**Gallus gallus Oxysterol-binding protein (OSBPL1A)**

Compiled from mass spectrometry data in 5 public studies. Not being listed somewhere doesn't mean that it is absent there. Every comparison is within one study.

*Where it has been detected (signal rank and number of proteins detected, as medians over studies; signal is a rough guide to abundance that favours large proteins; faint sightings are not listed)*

- liver  no. 330 of 5300 (1 study)
- brain  no. 2200 of 6300 (1 study)
- DT40 cells  no. 4100 of 6100 (1 study)

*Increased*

- day 15 vs day 1 of chondrogenic culture, in chondrogenic micromass cultures from chicken embryonic limb bud chondroprogenitor cells: 2× (n=3)
- day 6 vs day 1 of chondrogenic culture, in chondrogenic micromass cultures from chicken embryonic limb bud chondroprogenitor cells: 2.2× (n=3)

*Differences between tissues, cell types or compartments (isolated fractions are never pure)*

- migrasomes (collagen) vs cell body, in Gallus gallus embryo cells: 1.5× lower (n=3)
- migrasomes (trypsin) vs cell body, in Gallus gallus embryo cells: 1.6× lower (n=2)